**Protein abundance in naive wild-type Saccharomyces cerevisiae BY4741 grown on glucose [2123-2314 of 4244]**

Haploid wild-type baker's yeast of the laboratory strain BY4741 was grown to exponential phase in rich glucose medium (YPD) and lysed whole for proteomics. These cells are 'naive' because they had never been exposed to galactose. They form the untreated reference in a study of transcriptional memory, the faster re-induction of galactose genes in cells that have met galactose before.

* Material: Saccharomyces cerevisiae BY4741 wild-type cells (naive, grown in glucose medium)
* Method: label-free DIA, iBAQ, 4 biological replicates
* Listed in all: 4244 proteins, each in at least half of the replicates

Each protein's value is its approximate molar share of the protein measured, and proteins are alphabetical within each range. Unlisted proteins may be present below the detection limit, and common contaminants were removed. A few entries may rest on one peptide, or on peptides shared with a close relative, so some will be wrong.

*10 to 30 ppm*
{"gene": "APS1", "accession": "P35181"}
{"gene": "APS2", "accession": "Q00381"}
{"gene": "ASM4", "accession": "Q05166"}
{"gene": "ATP19", "accession": "P81451"}
{"gene": "AVT1", "accession": "P47082"}
{"gene": "BDF1", "accession": "P35817"}
{"gene": "CEF1", "accession": "Q03654"}
{"gene": "CMC1", "accession": "P36064"}
{"gene": "COQ8", "accession": "P27697"}
{"gene": "COX13", "accession": "P32799"}
{"gene": "CST26", "accession": "P38226"}
{"gene": "DAD2", "accession": "P36162"}
{"gene": "DFG5", "accession": "Q05031"}
{"gene": "DFR1", "accession": "P07807"}
{"gene": "DMA2", "accession": "P53924"}
{"gene": "DPB3", "accession": "P27344"}
{"gene": "ECT1", "accession": "P33412"}
{"gene": "FAL1", "accession": "Q12099"}
{"gene": "FAU1", "accession": "P40099"}
{"gene": "FPS1", "accession": "P23900"}
{"gene": "FUS3", "accession": "P16892"}
{"gene": "GEA2", "accession": "P39993"}
{"gene": "GSY2", "accession": "P27472"}
{"gene": "HOS3", "accession": "Q02959"}
{"gene": "HUA1", "accession": "P40325"}
{"gene": "HUB1", "accession": "Q6Q546"}
{"gene": "KTR6", "accession": "P54070"}
{"gene": "LIP5", "accession": "P32875"}
{"gene": "MAD2", "accession": "P40958"}
{"gene": "MET13", "accession": "P53128"}
{"gene": "MKC7", "accession": "P53379"}
{"gene": "MNN1", "accession": "P39106"}
{"gene": "MRP49", "accession": "P32388"}
{"gene": "MRPL3", "accession": "P36516"}
{"gene": "MRPL4", "accession": "P36517"}
{"gene": "MRPS18", "accession": "P42847"}
{"gene": "MSN5", "accession": "P52918"}
{"gene": "NBP35", "accession": "P52920"}
{"gene": "NOC3", "accession": "Q07896"}
{"gene": "OPT1", "accession": "P40897"}
{"gene": "PAM1", "accession": "P37304"}
{"gene": "PEX14", "accession": "P53112"}
{"gene": "PGD1", "accession": "P40356"}
{"gene": "PIB2", "accession": "P53191"}
{"gene": "PTK2", "accession": "P47116"}
{"gene": "RGD2", "accession": "P43556"}
{"gene": "RNH70", "accession": "P53331"}
{"gene": "ROT2", "accession": "P38138"}
{"gene": "RRT14", "accession": "P40470"}
{"gene": "RSM26", "accession": "P47141"}
{"gene": "RUD3", "accession": "Q12234"}
{"gene": "SLG1", "accession": "P54867"}
{"gene": "SRB7", "accession": "P47822"}
{"gene": "TGL1", "accession": "P34163"}
{"gene": "TMA23", "accession": "Q03525"}
{"gene": "TOM5", "accession": "P80967"}
{"gene": "TPK2", "accession": "P06245"}
{"gene": "TUB4", "accession": "P53378"}
{"gene": "UBX2", "accession": "Q04228"}
{"gene": "UIP3", "accession": "P39547"}
{"gene": "UTP20", "accession": "P35194"}
{"gene": "VHS2", "accession": "P40463"}
{"gene": "VPS17", "accession": "P32913"}
{"gene": "VPS27", "accession": "P40343"}
{"gene": "VTS1", "accession": "Q08831"}
{"gene": "YCH1", "accession": "P42937"}
{"gene": "YKL100C", "accession": "P34248"}
{"gene": "ZNG1", "accession": "P53729"}

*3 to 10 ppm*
{"gene": "ACF2", "accession": "Q12168"}
{"gene": "ACH1", "accession": "P32316"}
{"gene": "ADH5", "accession": "P38113"}
{"gene": "AIM46", "accession": "P38885"}
{"gene": "AKL1", "accession": "P38080"}
{"gene": "ALG12", "accession": "P53730"}
{"gene": "ARH1", "accession": "P48360"}
{"gene": "ARL3", "accession": "Q02804"}
{"gene": "ATG21", "accession": "Q02887"}
{"gene": "AVL9", "accession": "Q12500"}
{"gene": "BCK2", "accession": "P33306"}
{"gene": "BIM1", "accession": "P40013"}
{"gene": "BOI2", "accession": "P39969"}
{"gene": "BUD22", "accession": "Q04347"}
{"gene": "CAF40", "accession": "P53829"}
{"gene": "CCL1", "accession": "P37366"}
{"gene": "CDC9", "accession": "P04819"}
{"gene": "CMK1", "accession": "P27466"}
{"gene": "COS9", "accession": "P36034"}
{"gene": "CPR2", "accession": "P23285"}
{"gene": "CSA1", "accession": "Q06616"}
{"gene": "CWC25", "accession": "P53854"}
{"gene": "CWH43", "accession": "P25618"}
{"gene": "DNF1", "accession": "P32660"}
{"gene": "DPH6", "accession": "Q12429"}
{"gene": "DUS1", "accession": "P53759"}
{"gene": "EXG2", "accession": "P52911"}
{"gene": "FCY2", "accession": "P17064"}
{"gene": "FZO1", "accession": "P38297"}
{"gene": "GGA1", "accession": "Q06336"}
{"gene": "GIP3", "accession": "Q03016"}
{"gene": "GPH1", "accession": "P06738"}
{"gene": "GPT2", "accession": "P36148"}
{"gene": "HIS2", "accession": "P38635"}
{"gene": "IKI1", "accession": "P38874"}
{"gene": "IML2", "accession": "P47031"}
{"gene": "IMP2'", "accession": "P32351"}
{"gene": "IOC3", "accession": "P43596"}
{"gene": "JSN1", "accession": "P47135"}
{"gene": "KAE1", "accession": "P36132"}
{"gene": "KIN2", "accession": "P13186"}
{"gene": "LAA1", "accession": "P39526"}
{"gene": "LEC1", "accession": "Q06839"}
{"gene": "MAF1", "accession": "P41910"}
{"gene": "MIX14", "accession": "Q04341"}
{"gene": "MOG1", "accession": "P47123"}
{"gene": "MPP6", "accession": "P53725"}
{"gene": "MRPL15", "accession": "P36523"}
{"gene": "MRPL17", "accession": "P36528"}
{"gene": "MRPL38", "accession": "P35996"}
{"gene": "MRPL51", "accession": "Q06090"}
{"gene": "MRPL8", "accession": "P22353"}
{"gene": "MYO3", "accession": "P36006"}
{"gene": "NGR1", "accession": "P32831"}
{"gene": "NSG2", "accession": "P53898"}
{"gene": "NUP170", "accession": "P38181"}
{"gene": "NUP188", "accession": "P52593"}
{"gene": "NUT2", "accession": "Q06213"}
{"gene": "PAN3", "accession": "P36102"}
{"gene": "PDE2", "accession": "P06776"}
{"gene": "PET123", "accession": "P17558"}
{"gene": "POL2", "accession": "P21951"}
{"gene": "PPA2", "accession": "P28239"}
{"gene": "PPM1", "accession": "Q04081"}
{"gene": "PPM2", "accession": "Q08282"}
{"gene": "PRP21", "accession": "P32524"}
{"gene": "PTC1", "accession": "P35182"}
{"gene": "RAD18", "accession": "P10862"}
{"gene": "RNT1", "accession": "Q02555"}
{"gene": "RPN14", "accession": "P53196"}
{"gene": "RPP1", "accession": "P38786"}
{"gene": "RRF1", "accession": "P38771"}
{"gene": "RRP36", "accession": "Q12481"}
{"gene": "RSC3", "accession": "Q06639"}
{"gene": "RXT2", "accession": "P38255"}
{"gene": "SED4", "accession": "P25365"}
{"gene": "SEG1", "accession": "Q04279"}
{"gene": "SET5", "accession": "P38890"}
{"gene": "SGM1", "accession": "P47166"}
{"gene": "SIP5", "accession": "P40210"}
{"gene": "SLF1", "accession": "Q12034"}
{"gene": "SMF3", "accession": "Q12078"}
{"gene": "SMX3", "accession": "P54999"}
{"gene": "SNA2", "accession": "P56508"}
{"gene": "SNU71", "accession": "P53207"}
{"gene": "SNX4", "accession": "P47057"}
{"gene": "SPL2", "accession": "P38839"}
{"gene": "SRC1", "accession": "Q03707"}
{"gene": "SRY1", "accession": "P36007"}
{"gene": "SSM4", "accession": "P40318"}
{"gene": "STU2", "accession": "P46675"}
{"gene": "SUN4", "accession": "P53616"}
{"gene": "SUR2", "accession": "P38992"}
{"gene": "TAF4", "accession": "P50105"}
{"gene": "TIP41", "accession": "Q12199"}
{"gene": "TOM1", "accession": "Q03280"}
{"gene": "TRS23", "accession": "Q03784"}
{"gene": "TSC3", "accession": "Q3E790"}
{"gene": "TY2A-B", "accession": "Q12260"}
{"gene": "UBP15", "accession": "P50101"}
{"gene": "UME1", "accession": "Q03010"}
{"gene": "VAM3", "accession": "Q12241"}
{"gene": "VCX1", "accession": "Q99385"}
{"gene": "VPS28", "accession": "Q02767"}
{"gene": "VPS45", "accession": "P38932"}
{"gene": "VPS5", "accession": "Q92331"}
{"gene": "VPS75", "accession": "P53853"}
{"gene": "VTC5", "accession": "P38966"}
{"gene": "YAP1802", "accession": "P53309"}
{"gene": "YAP3", "accession": "P38749"}
{"gene": "YBR287W", "accession": "P38355"}
{"gene": "YGL159W", "accession": "P53110"}
{"gene": "YGR237C", "accession": "P50089"}
{"gene": "YHR112C", "accession": "P38716"}
{"gene": "YIF1", "accession": "P53845"}
{"gene": "YJR096W", "accession": "P47137"}
{"gene": "YLR419W", "accession": "Q06698"}
{"gene": "YMR090W", "accession": "Q04304"}
{"gene": "YMR124W", "accession": "P39523"}
{"gene": "YMR209C", "accession": "Q03648"}
{"gene": "YNL115C", "accession": "P53925"}
{"gene": "YNR034W-A", "accession": "Q3E841"}
{"gene": "YOR111W", "accession": "Q99210"}
{"gene": "YOS1", "accession": "Q3E834"}